# PA2630 JmjC domain-containing protein, Pseudomonas aeruginosa

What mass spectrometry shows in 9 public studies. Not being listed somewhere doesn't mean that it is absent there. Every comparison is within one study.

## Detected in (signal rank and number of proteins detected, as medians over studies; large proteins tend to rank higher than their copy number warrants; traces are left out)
intracellular in epithelial cells (Pseudomonas aeruginosa with Homo sapiens) | no. 1200 of 4200 (1 study)
cultured cells (Pseudomonas aeruginosa with Pseudomonas phage phiKZ) | no. 1100 of 3000 (2 studies, 980 to 1100)
cultured cells | no. 1100 of 2800 (7 studies, 560 to 1600)

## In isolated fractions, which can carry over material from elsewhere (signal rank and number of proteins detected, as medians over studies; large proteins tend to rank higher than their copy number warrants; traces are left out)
cultured cells, soluble fraction | no. 480 of 2200 (1 study)

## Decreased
10 µM D3 vs DMSO [Pseudomonas aeruginosa PAO1 cells]: 1.7-fold (n=4)